# At1g71070 At1g71070/F23N20_6 in Arabidopsis thaliana

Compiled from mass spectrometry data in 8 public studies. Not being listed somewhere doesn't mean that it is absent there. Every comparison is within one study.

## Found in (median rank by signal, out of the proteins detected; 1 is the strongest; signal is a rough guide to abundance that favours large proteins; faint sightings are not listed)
• root	rank 3300 of 7800 (2 studies, 1600 to 5000)
• whole plant	rank 4000 of 10000 (1 study)
• seedling	rank 3400 of 5000 (1 study)

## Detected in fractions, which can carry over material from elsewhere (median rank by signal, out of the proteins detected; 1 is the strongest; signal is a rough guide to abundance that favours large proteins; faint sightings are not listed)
• root, plasma membrane	rank 1300 of 4800 (1 study)

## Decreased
• seeds of Arabidopsis thaliana accession Cvi-0 vs seeds of Arabidopsis thaliana accession Col-0; Cvi-0 vs Col-0, imbibed seeds, polysomal fraction: 3.6× (n=3)
• whole seedlings of Arabidopsis thaliana Col-0 grown 3 days in the dark; 24 h white light vs 0 h (etiolated): 1.8× (n=3)
• whole seedlings of Arabidopsis thaliana Col-0 grown 3 days in the dark; 72 h white light vs 0 h (etiolated): 2.1× (n=3)
• whole seedlings of Arabidopsis thaliana Col-0 grown 3 days in the dark; 96 h white light vs 0 h (etiolated): 2.6× (n=3)
• Arabidopsis thaliana Col-0 plants; nitrogen starvation vs control with nitrogen: 3.2× (n=4)
• Arabidopsis thaliana plants; nitrogen starvation vs control with nitrogen, in atg5 knockout: 2.4× (n=4)

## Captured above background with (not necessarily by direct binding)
• streptavidin pull-downs from 7-day-old Arabidopsis thaliana seedlings expressing TurboID-Venus-ROP6 vs streptavidin pull-downs from 7-day-old Arabidopsis thaliana seedlings expressing TurboID-YFP; TurboID-ROP6 pull-down vs TurboID-YFP alone, both mock-treated: quantified only in ROP6 mock (n=3)